Title: Fecal organic acids in mice after repeated 10% carbon tetrachloride injections versus olive oil controls

Carbon tetrachloride (CCl4) is a classic liver toxin. Liver cytochrome P450 enzymes, chiefly CYP2E1, convert it into a reactive radical that damages hepatocytes, and repeated dosing produces chronic injury and fibrosis. Mice received intraperitoneal injections of 10% CCl4 in olive oil three times a week for four weeks, and controls received olive oil alone. Feces were collected 24 hours after the last injection and measured with a targeted LC-MS panel of organic acids in negative ion mode.

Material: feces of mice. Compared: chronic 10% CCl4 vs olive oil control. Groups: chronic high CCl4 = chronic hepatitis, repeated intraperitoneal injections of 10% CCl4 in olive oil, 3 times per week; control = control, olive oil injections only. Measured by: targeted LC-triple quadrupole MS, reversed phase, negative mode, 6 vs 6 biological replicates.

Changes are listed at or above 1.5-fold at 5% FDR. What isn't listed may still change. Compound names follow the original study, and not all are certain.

Of 16 compounds tested, 7 were higher and none lower in “chronic high CCl4” than in “control”.

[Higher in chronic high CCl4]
name	factor	same direction in
Succinic acid	9.8-fold	6/6
Isocitric acid	4.2-fold	6/6
Citric acid	3.6-fold	6/6
p-Hydroxyphenylpropionic acid	3.6-fold	6/6
Malic acid	2.8-fold	6/6
Docosahexaenoic acid	2-fold	6/6
2-Phosphoglyceric acid	1.5-fold	5/6

Several tricarboxylic acid cycle intermediates are higher after chronic CCl4: succinic, citric, isocitric and malic acid. So is p-hydroxyphenylpropionic acid, a gut-bacterial product of tyrosine metabolism, which fits the study's proposal that the gut microbiota takes part in chronic liver injury. Citric and isocitric acid are isomers and may not be fully separated by this method.